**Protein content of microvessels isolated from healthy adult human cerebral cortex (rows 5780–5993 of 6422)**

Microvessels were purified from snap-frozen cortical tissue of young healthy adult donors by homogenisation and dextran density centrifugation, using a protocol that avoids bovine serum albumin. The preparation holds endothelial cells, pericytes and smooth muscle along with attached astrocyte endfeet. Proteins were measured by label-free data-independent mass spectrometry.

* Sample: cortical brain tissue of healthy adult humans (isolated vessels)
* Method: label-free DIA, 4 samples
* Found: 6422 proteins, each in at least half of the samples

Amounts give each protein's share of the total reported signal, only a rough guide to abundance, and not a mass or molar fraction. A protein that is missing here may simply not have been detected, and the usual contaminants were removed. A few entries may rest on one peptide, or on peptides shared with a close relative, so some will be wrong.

MARK3 (MAP/microtubule affinity-regulating kinase 3) [P27448]: 2.6 ppm, detected in 2 of 4; CRACDL (CRACD-like protein) [Q6NV74]: 2.6 ppm, detected in 2 of 4; DDX41 (Probable ATP-dependent RNA helicase DDX41) [Q9UJV9]: 2.6 ppm, detected in 3 of 4; ZNF428 (Zinc finger protein 428) [Q96B54]: 2.6 ppm, detected in 3 of 4; CCNYL1 (Cyclin-Y-like protein 1) [Q8N7R7]: 2.6 ppm, detected in 2 of 4; POLR1B (DNA-directed RNA polymerase I subunit RPA2) [Q9H9Y6]: 2.6 ppm, detected in 2 of 4; ENSA (Alpha-endosulfine) [O43768]: 2.6 ppm, detected in 2 of 4; ADSL (Adenylosuccinate lyase) [P30566]: 2.6 ppm, detected in 2 of 4; COX7C (Cytochrome c oxidase subunit 7C, mitochondrial) [P15954]: 2.6 ppm, detected in 2 of 4; DOC2A (Double C2-like domain-containing protein alpha) [Q14183]: 2.6 ppm, detected in 3 of 4; CLNS1A (Methylosome subunit pICln) [P54105]: 2.6 ppm, detected in 2 of 4; ALDH1A2 (Retinal dehydrogenase 2) [O94788]: 2.6 ppm, detected in 2 of 4; LRRC8D (Volume-regulated anion channel subunit LRRC8D) [Q7L1W4]: 2.6 ppm, detected in 2 of 4; BLOC1S4 (Biogenesis of lysosome-related organelles complex 1 subunit 4) [Q9NUP1]: 2.6 ppm, detected in 2 of 4; COQ7 (NADPH-dependent 3-demethoxyubiquinone 3-hydroxylase, mitochondrial) [Q99807]: 2.6 ppm, detected in 2 of 4; SLC6A7 (Sodium-dependent proline transporter) [Q99884]: 2.6 ppm, detected in 2 of 4; MLLT1 (Protein ENL) [Q03111]: 2.6 ppm, detected in 2 of 4; PFDN5 (Prefoldin subunit 5) [Q99471]: 2.6 ppm, detected in 2 of 4; MAP2K6 (Dual specificity mitogen-activated protein kinase kinase 6) [P52564]: 2.6 ppm, detected in 2 of 4; SCGB1D2 (Secretoglobin family 1D member 2) [O95969]: 2.6 ppm, detected in 3 of 4.
CFI (Complement factor I) [P05156]: 2.6 ppm, detected in 2 of 4; TFPT (TCF3 fusion partner) [P0C1Z6]: 2.6 ppm, detected in 3 of 4; RBM15 (RNA-binding protein 15) [Q96T37]: 2.6 ppm, detected in 2 of 4; APOBEC3G (DNA dC->dU-editing enzyme APOBEC-3G) [Q9HC16]: 2.6 ppm, detected in 2 of 4; SDSL (Serine dehydratase-like) [Q96GA7]: 2.6 ppm, detected in 2 of 4; CDK18 (Cyclin-dependent kinase 18) [Q07002]: 2.6 ppm, detected in 2 of 4; MCM3AP (Germinal-center associated nuclear protein) [O60318]: 2.6 ppm, detected in 2 of 4; MCM3 (DNA replication licensing factor MCM3) [P25205]: 2.6 ppm, detected in 3 of 4; CYB561A3 (Lysosomal membrane ascorbate-dependent ferrireductase CYB561A3) [Q8NBI2]: 2.6 ppm, detected in 3 of 4; MCFD2 (Multiple coagulation factor deficiency protein 2) [Q8NI22]: 2.6 ppm, detected in 2 of 4; CLCN4 (H(+)/Cl(-) exchange transporter 4) [P51793]: 2.5 ppm, detected in 2 of 4; OMD (Osteomodulin) [Q99983]: 2.5 ppm, detected in 2 of 4; HIF1AN (Hypoxia-inducible factor 1-alpha inhibitor) [Q9NWT6]: 2.5 ppm, detected in 2 of 4; ZNF384 (Zinc finger protein 384) [Q8TF68]: 2.5 ppm, detected in 2 of 4; FCGBP (IgGFc-binding protein) [Q9Y6R7]: 2.5 ppm, detected in 3 of 4; NAA10 (N-alpha-acetyltransferase 10) [P41227]: 2.5 ppm, detected in 2 of 4; RCBTB2 (RCC1 and BTB domain-containing protein 2) [O95199]: 2.5 ppm, detected in 2 of 4; TRIM65 (E3 ubiquitin-protein ligase TRIM65) [Q6PJ69]: 2.5 ppm, detected in 2 of 4; ABCA6 (ATP-binding cassette sub-family A member 6) [Q8N139]: 2.5 ppm, detected in 2 of 4; UBE2G2 (Ubiquitin-conjugating enzyme E2 G2) [P60604]: 2.5 ppm, detected in 2 of 4.
RIOX1 (Ribosomal oxygenase 1) [Q9H6W3]: 2.5 ppm, detected in 3 of 4; TTC39B (Tetratricopeptide repeat protein 39B) [Q5VTQ0]: 2.5 ppm, detected in 2 of 4; RASA3 (Ras GTPase-activating protein 3) [Q14644]: 2.5 ppm, detected in 2 of 4; TMEM132A (Transmembrane protein 132A) [Q24JP5]: 2.5 ppm, detected in 2 of 4; SETMAR (Histone-lysine N-methyltransferase SETMAR) [Q53H47]: 2.5 ppm, detected in 2 of 4; NSUN4 (5-cytosine rRNA methyltransferase NSUN4) [Q96CB9]: 2.5 ppm, detected in 2 of 4; RNASE7 (Ribonuclease 7) [Q9H1E1]: 2.5 ppm, detected in 2 of 4; MPC1 (Mitochondrial pyruvate carrier 1) [Q9Y5U8]: 2.5 ppm, detected in 2 of 4; ARID4A (AT-rich interactive domain-containing protein 4A) [P29374]: 2.5 ppm, detected in 2 of 4; LRRTM2 (Leucine-rich repeat transmembrane neuronal protein 2) [O43300]: 2.5 ppm, detected in 3 of 4; IGLV3-19 (Immunoglobulin lambda variable 3-19) [P01714]: 2.5 ppm, detected in 2 of 4; AGO4 (Protein argonaute-4) [Q9HCK5]: 2.5 ppm, detected in 2 of 4; GLMP (Glycosylated lysosomal membrane protein) [Q8WWB7]: 2.5 ppm, detected in 2 of 4; PARN (Poly(A)-specific ribonuclease PARN) [O95453]: 2.5 ppm, detected in 2 of 4; RIT1 (GTP-binding protein Rit1) [Q92963]: 2.5 ppm, detected in 2 of 4; STMN3 (Stathmin-3) [Q9NZ72]: 2.5 ppm, detected in 3 of 4; ATXN2 (Ataxin-2) [Q99700]: 2.5 ppm, detected in 2 of 4; AIFM3 (Apoptosis-inducing factor 3) [Q96NN9]: 2.5 ppm, detected in 2 of 4; FAM131B (Protein FAM131B) [Q86XD5]: 2.5 ppm, detected in 2 of 4; RRM2B (Ribonucleoside-diphosphate reductase subunit M2 B) [Q7LG56]: 2.5 ppm, detected in 2 of 4.
SLC25A30 (Kidney mitochondrial carrier protein 1) [Q5SVS4]: 2.5 ppm, detected in 2 of 4; TRMT1 (tRNA (guanine(26)-N(2))-dimethyltransferase) [Q9NXH9]: 2.4 ppm, detected in 2 of 4; CAAP1 (Caspase activity and apoptosis inhibitor 1) [Q9H8G2]: 2.4 ppm, detected in 3 of 4; ZSCAN18 (Zinc finger and SCAN domain-containing protein 18) [Q8TBC5]: 2.4 ppm, detected in 2 of 4; GTF3C2 (General transcription factor 3C polypeptide 2) [Q8WUA4]: 2.4 ppm, detected in 2 of 4; HMGCS1 (Hydroxymethylglutaryl-CoA synthase, cytoplasmic) [Q01581]: 2.4 ppm, detected in 2 of 4; TAF9B (Transcription initiation factor TFIID subunit 9B) [Q9HBM6]: 2.4 ppm, detected in 3 of 4; UAP1L1 (UDP-N-acetylhexosamine pyrophosphorylase-like protein 1) [Q3KQV9]: 2.4 ppm, detected in 2 of 4; FGD4 (FYVE, RhoGEF and PH domain-containing protein 4) [Q96M96]: 2.4 ppm, detected in 2 of 4; MRPS6 (Small ribosomal subunit protein bS6m) [P82932]: 2.4 ppm, detected in 3 of 4; SRCIN1 (SRC kinase signaling inhibitor 1) [Q9C0H9]: 2.4 ppm, detected in 2 of 4; SEC16A (Protein transport protein Sec16A) [O15027]: 2.4 ppm, detected in 2 of 4; PELO (Protein pelota homolog) [Q9BRX2]: 2.4 ppm, detected in 3 of 4; C8B (Complement component C8 beta chain) [P07358]: 2.4 ppm, detected in 2 of 4; DIDO1 (Death-inducer obliterator 1) [Q9BTC0]: 2.4 ppm, detected in 3 of 4; SPNS2 (Sphingosine-1-phosphate transporter SPNS2) [Q8IVW8]: 2.4 ppm, detected in 2 of 4; BIRC6 (Dual E2 ubiquitin-conjugating enzyme/E3 ubiquitin-protein ligase BIRC6) [Q9NR09]: 2.4 ppm, detected in 2 of 4; TRMT6 (tRNA (adenine(58)-N(1))-methyltransferase non-catalytic subunit TRM6) [Q9UJA5]: 2.4 ppm, detected in 2 of 4; VWA7 (von Willebrand factor A domain-containing protein 7) [Q9Y334]: 2.4 ppm, detected in 2 of 4; EVI2B (Protein EVI2B) [P34910]: 2.4 ppm, detected in 2 of 4.
NVL (Nuclear valosin-containing protein-like) [O15381]: 2.4 ppm, detected in 2 of 4; CBLL1 (E3 ubiquitin-protein ligase Hakai) [Q75N03]: 2.4 ppm, detected in 3 of 4; CNTN3 (Contactin-3) [Q9P232]: 2.4 ppm, detected in 3 of 4; DIS3L2 (DIS3-like exonuclease 2) [Q8IYB7]: 2.4 ppm, detected in 2 of 4; BRD2 (Bromodomain-containing protein 2) [P25440]: 2.4 ppm, detected in 2 of 4; MEMO1 (Protein MEMO1) [Q9Y316]: 2.4 ppm, detected in 2 of 4; CAMSAP2 (Calmodulin-regulated spectrin-associated protein 2) [Q08AD1]: 2.4 ppm, detected in 2 of 4; LBP (Lipopolysaccharide-binding protein) [P18428]: 2.4 ppm, detected in 2 of 4; ARID2 (AT-rich interactive domain-containing protein 2) [Q68CP9]: 2.4 ppm, detected in 3 of 4; PCDH10 (Protocadherin-10) [Q9P2E7]: 2.4 ppm, detected in 3 of 4; APH1B (Gamma-secretase subunit APH-1B) [Q8WW43]: 2.4 ppm, detected in 2 of 4; ADORA2A (Adenosine receptor A2a) [P29274]: 2.4 ppm, detected in 3 of 4; CNTNAP4 (Contactin-associated protein-like 4) [Q9C0A0]: 2.4 ppm, detected in 2 of 4; ARMT1 (Damage-control phosphatase ARMT1) [Q9H993]: 2.4 ppm, detected in 2 of 4; METTL3 (N(6)-adenosine-methyltransferase catalytic subunit METTL3) [Q86U44]: 2.4 ppm, detected in 2 of 4; SYNRG (Synergin gamma) [Q9UMZ2]: 2.3 ppm, detected in 2 of 4; IL1RN (Interleukin-1 receptor antagonist protein) [P18510]: 2.3 ppm, detected in 2 of 4; BRSK2 (Serine/threonine-protein kinase BRSK2) [Q8IWQ3]: 2.3 ppm, detected in 2 of 4; ATG12 (Ubiquitin-like protein ATG12) [O94817]: 2.3 ppm, detected in 2 of 4; SDC3 (Syndecan-3) [O75056]: 2.3 ppm, detected in 2 of 4.
SLC35B4 (Nucleotide sugar transporter SLC35B4) [Q969S0]: 2.3 ppm, detected in 3 of 4; BOD1L1 (Biorientation of chromosomes in cell division protein 1-like 1) [Q8NFC6]: 2.3 ppm, detected in 3 of 4; SORCS2 (VPS10 domain-containing receptor SorCS2) [Q96PQ0]: 2.3 ppm, detected in 2 of 4; BPTF (Nucleosome-remodeling factor subunit BPTF) [Q12830]: 2.3 ppm, detected in 3 of 4; METTL16 (RNA N(6)-adenosine-methyltransferase METTL16) [Q86W50]: 2.3 ppm, detected in 2 of 4; WDR74 (WD repeat-containing protein 74) [Q6RFH5]: 2.3 ppm, detected in 2 of 4; AGTPBP1 (Cytosolic carboxypeptidase 1) [Q9UPW5]: 2.3 ppm, detected in 2 of 4; TMTC4 (Protein O-mannosyl-transferase TMTC4) [Q5T4D3]: 2.3 ppm, detected in 2 of 4; PCIF1 (mRNA (2'-O-methyladenosine-N(6)-)-methyltransferase) [Q9H4Z3]: 2.3 ppm, detected in 2 of 4; DNTTIP1 (Deoxynucleotidyltransferase terminal-interacting protein 1) [Q9H147]: 2.3 ppm, detected in 2 of 4; RBPJ (Recombining binding protein suppressor of hairless) [Q06330]: 2.3 ppm, detected in 2 of 4; TMEM67 (Meckelin) [Q5HYA8]: 2.3 ppm, detected in 3 of 4; C2orf69 (Mitochondrial protein C2orf69) [Q8N8R5]: 2.3 ppm, detected in 2 of 4; NUDT4 (Diphosphoinositol polyphosphate phosphohydrolase 2) [Q9NZJ9]: 2.3 ppm, detected in 2 of 4; DTX3L (E3 ubiquitin-protein ligase DTX3L) [Q8TDB6]: 2.3 ppm, detected in 2 of 4; PRKAA2 (5'-AMP-activated protein kinase catalytic subunit alpha-2) [P54646]: 2.3 ppm, detected in 2 of 4; ST6GAL1 (Beta-galactoside alpha-2,6-sialyltransferase 1) [P15907]: 2.3 ppm, detected in 2 of 4; MCUR1 (Mitochondrial calcium uniporter regulator 1) [Q96AQ8]: 2.3 ppm, detected in 2 of 4; F8A1 (40-kDa huntingtin-associated protein) [P23610]: 2.3 ppm, detected in 3 of 4; CPLX1 (Complexin-1) [O14810]: 2.3 ppm, detected in 2 of 4.
PARP4 (Protein mono-ADP-ribosyltransferase PARP4) [Q9UKK3]: 2.2 ppm, detected in 2 of 4; FHIP1B (FHF complex subunit HOOK-interacting protein 1B) [Q8N612]: 2.2 ppm, detected in 2 of 4; LYPD1 (Ly6/PLAUR domain-containing protein 1) [Q8N2G4]: 2.2 ppm, detected in 2 of 4; GTF2A1 (Transcription initiation factor IIA subunit 1) [P52655]: 2.2 ppm, detected in 2 of 4; IGKV2D-24/IGKV2-24 (Probable non-functional immunoglobulin kappa variable 2D-24) [A0A075B6R9]: 2.2 ppm, detected in 2 of 4; GTF3C3 (General transcription factor 3C polypeptide 3) [Q9Y5Q9]: 2.2 ppm, detected in 2 of 4; QNG1 (Queuosine 5'-phosphate N-glycosylase/hydrolase) [Q5T6V5]: 2.2 ppm, detected in 2 of 4; CCN2 (CCN family member 2) [P29279]: 2.2 ppm, detected in 2 of 4; DENND4B (DENN domain-containing protein 4B) [O75064]: 2.2 ppm, detected in 2 of 4; MTMR6 (Phosphatidylinositol-3,5-bisphosphate 3-phosphatase MTMR6) [Q9Y217]: 2.2 ppm, detected in 2 of 4; MAP3K11 (Mitogen-activated protein kinase kinase kinase 11) [Q16584]: 2.2 ppm, detected in 2 of 4; OPRPN (Opiorphin prepropeptide) [Q99935]: 2.2 ppm, detected in 2 of 4; UNK (RING finger protein unkempt homolog) [Q9C0B0]: 2.2 ppm, detected in 3 of 4; GNG10 (Guanine nucleotide-binding protein G(I)/G(S)/G(O) subunit gamma-10) [P50151]: 2.2 ppm, detected in 2 of 4; AFG1L (AFG1-like ATPase) [Q8WV93]: 2.2 ppm, detected in 3 of 4; STK11IP (Serine/threonine-protein kinase 11-interacting protein) [Q8N1F8]: 2.2 ppm, detected in 2 of 4; S100B (Protein S100-B) [P04271]: 2.2 ppm, detected in 2 of 4; FMNL1 (Formin-like protein 1) [O95466]: 2.2 ppm, detected in 2 of 4; CLVS2 (Clavesin-2) [Q5SYC1]: 2.2 ppm, detected in 2 of 4; NEU2 (Sialidase-2) [Q9Y3R4]: 2.2 ppm, detected in 2 of 4.
HCN1 (Potassium/sodium hyperpolarization-activated cyclic nucleotide-gated channel 1) [O60741]: 2.2 ppm, detected in 3 of 4; PIK3CA (Phosphatidylinositol 4,5-bisphosphate 3-kinase catalytic subunit alpha isoform) [P42336]: 2.1 ppm, detected in 2 of 4; NKIRAS2 (NF-kappa-B inhibitor-interacting Ras-like protein 2) [Q9NYR9]: 2.1 ppm, detected in 2 of 4; B3GALT6 (Beta-1,3-galactosyltransferase 6) [Q96L58]: 2.1 ppm, detected in 3 of 4; CLN3 (Battenin) [Q13286]: 2.1 ppm, detected in 2 of 4; IFI35 (Interferon-induced 35 kDa protein) [P80217]: 2.1 ppm, detected in 2 of 4; SRCAP (Helicase SRCAP) [Q6ZRS2]: 2.1 ppm, detected in 2 of 4; MGAT5 (Alpha-1,6-mannosylglycoprotein 6-beta-N-acetylglucosaminyltransferase A) [Q09328]: 2.1 ppm, detected in 2 of 4; CCDC91 (Coiled-coil domain-containing protein 91) [Q7Z6B0]: 2.1 ppm, detected in 2 of 4; BRPF1 (Peregrin) [P55201]: 2.1 ppm, detected in 2 of 4; KIF9 (Kinesin-like protein KIF9) [Q9HAQ2]: 2.1 ppm, detected in 2 of 4; PCGF2 (Polycomb group RING finger protein 2) [P35227]: 2.1 ppm, detected in 2 of 4; SP3 (Transcription factor Sp3) [Q02447]: 2.1 ppm, detected in 2 of 4; SMAGP (Small cell adhesion glycoprotein) [Q0VAQ4]: 2.1 ppm, detected in 2 of 4; SYT5 (Synaptotagmin-5) [O00445]: 2.1 ppm, detected in 3 of 4; SLC9A9 (Sodium/hydrogen exchanger 9) [Q8IVB4]: 2.1 ppm, detected in 3 of 4; FADS2 (Acyl-CoA 6-desaturase) [O95864]: 2.1 ppm, detected in 2 of 4; CPNE9 (Copine-9) [Q8IYJ1]: 2.1 ppm, detected in 3 of 4; BPI (Bactericidal permeability-increasing protein) [P17213]: 2.1 ppm, detected in 2 of 4; IGHV1-18 (Immunoglobulin heavy variable 1-18) [A0A0C4DH31]: 2.1 ppm, detected in 2 of 4.
MYO9B (Unconventional myosin-IXb) [Q13459]: 2.1 ppm, detected in 2 of 4; SMYD3 (Histone-lysine N-methyltransferase SMYD3) [Q9H7B4]: 2.1 ppm, detected in 2 of 4; RGS3 (Regulator of G-protein signaling 3) [P49796]: 2.1 ppm, detected in 2 of 4; MRS2 (Magnesium transporter MRS2 homolog, mitochondrial) [Q9HD23]: 2.1 ppm, detected in 2 of 4; TCP11L1 (T-complex protein 11-like protein 1) [Q9NUJ3]: 2.1 ppm, detected in 2 of 4; RABGAP1L (Rab GTPase-activating protein 1-like) [Q5R372]: 2.1 ppm, detected in 2 of 4; YY1 (Transcriptional repressor protein YY1) [P25490]: 2.1 ppm, detected in 3 of 4; TIMM17A (Mitochondrial import inner membrane translocase subunit Tim17-A) [Q99595]: 2.1 ppm, detected in 3 of 4; RIMOC1 (RAB7A-interacting MON1-CCZ1 complex subunit 1) [A6NDU8]: 2.1 ppm, detected in 3 of 4; CHADL (Chondroadherin-like protein) [Q6NUI6]: 2.1 ppm, detected in 3 of 4; FHOD1 (FH1/FH2 domain-containing protein 1) [Q9Y613]: 2.1 ppm, detected in 2 of 4; RNF220 (E3 ubiquitin-protein ligase RNF220) [Q5VTB9]: 2.1 ppm, detected in 2 of 4; IGHV4-28 (Immunoglobulin heavy variable 4-28) [A0A0C4DH34]: 2.1 ppm, detected in 2 of 4; CGGBP1 (CGG triplet repeat-binding protein 1) [Q9UFW8]: 2.1 ppm, detected in 2 of 4; SMARCA4 (SWI/SNF-related matrix-associated actin-dependent regulator of chromatin subfamily A member 4) [P51532]: 2.1 ppm, detected in 2 of 4; FTO (Alpha-ketoglutarate-dependent dioxygenase FTO) [Q9C0B1]: 2.1 ppm, detected in 2 of 4; TCHH (Trichohyalin) [Q07283]: 2.1 ppm, detected in 2 of 4; BMS1 (Ribosome biogenesis protein BMS1 homolog) [Q14692]: 2.1 ppm, detected in 3 of 4; LRRC8B (Volume-regulated anion channel subunit LRRC8B) [Q6P9F7]: 2.1 ppm, detected in 2 of 4; FRG1 (Protein FRG1) [Q14331]: 2.1 ppm, detected in 2 of 4.
LLGL2 (LLGL scribble cell polarity complex component 2) [Q6P1M3]: 2.1 ppm, detected in 2 of 4; REM1 (GTP-binding protein REM 1) [O75628]: 2 ppm, detected in 2 of 4; TMCC1 (Transmembrane and coiled-coil domains protein 1) [O94876]: 2 ppm, detected in 3 of 4; NTMT1 (N-terminal Xaa-Pro-Lys N-methyltransferase 1) [Q9BV86]: 2 ppm, detected in 2 of 4; ING1 (Inhibitor of growth protein 1) [Q9UK53]: 2 ppm, detected in 2 of 4; ATG16L1 (Autophagy-related protein 16-1) [Q676U5]: 2 ppm, detected in 2 of 4; URB2 (Unhealthy ribosome biogenesis protein 2 homolog) [Q14146]: 2 ppm, detected in 2 of 4; PI4K2B (Phosphatidylinositol 4-kinase type 2-beta) [Q8TCG2]: 2 ppm, detected in 2 of 4; PRUNE1 (Exopolyphosphatase PRUNE1) [Q86TP1]: 2 ppm, detected in 2 of 4; SLC8B1 (Mitochondrial sodium/calcium exchanger protein) [Q6J4K2]: 2 ppm, detected in 2 of 4; HYI (Putative hydroxypyruvate isomerase) [Q5T013]: 2 ppm, detected in 2 of 4; SUDS3 (Sin3 histone deacetylase corepressor complex component SDS3) [Q9H7L9]: 2 ppm, detected in 3 of 4; CA3 (Carbonic anhydrase 3) [P07451]: 2 ppm, detected in 2 of 4; THAP11 (THAP domain-containing protein 11) [Q96EK4]: 2 ppm, detected in 2 of 4; PIGN (GPI ethanolamine phosphate transferase 1) [O95427]: 2 ppm, detected in 2 of 4; EML6 (Echinoderm microtubule-associated protein-like 6) [Q6ZMW3]: 2 ppm, detected in 2 of 4; SLC2A12 (Solute carrier family 2, facilitated glucose transporter member 12) [Q8TD20]: 2 ppm, detected in 2 of 4; SAP30 (Histone deacetylase complex subunit SAP30) [O75446]: 2 ppm, detected in 3 of 4; RHOJ (Rho-related GTP-binding protein RhoJ) [Q9H4E5]: 2 ppm, detected in 2 of 4; SLFN5 (Schlafen family member 5) [Q08AF3]: 2 ppm, detected in 2 of 4.
CASKIN2 (Caskin-2) [Q8WXE0]: 2 ppm, detected in 2 of 4; MTFMT (Methionyl-tRNA formyltransferase, mitochondrial) [Q96DP5]: 2 ppm, detected in 2 of 4; PRRC2A (Protein PRRC2A) [P48634]: 2 ppm, detected in 2 of 4; SFT2D1 (Vesicle transport protein SFT2A) [Q8WV19]: 2 ppm, detected in 2 of 4; ZG16B (Pancreatic adenocarcinoma up-regulated factor) [Q96DA0]: 2 ppm, detected in 2 of 4; MSH6 (DNA mismatch repair protein Msh6) [P52701]: 2 ppm, detected in 2 of 4; ATP6V0C (V-type proton ATPase 16 kDa proteolipid subunit c) [P27449]: 2 ppm, detected in 2 of 4; DDX51 (ATP-dependent RNA helicase DDX51) [Q8N8A6]: 2 ppm, detected in 2 of 4; DOLK (Dolichol kinase) [Q9UPQ8]: 2 ppm, detected in 2 of 4; MAP3K19 (Mitogen-activated protein kinase kinase kinase 19) [Q56UN5]: 2 ppm, detected in 2 of 4; WIPF2 (WAS/WASL-interacting protein family member 2) [Q8TF74]: 1.9 ppm, detected in 2 of 4; JAG1 (Protein jagged-1) [P78504]: 1.9 ppm, detected in 2 of 4; BACE1 (Beta-secretase 1) [P56817]: 1.9 ppm, detected in 2 of 4; RENBP (N-acylglucosamine 2-epimerase) [P51606]: 1.9 ppm, detected in 2 of 4.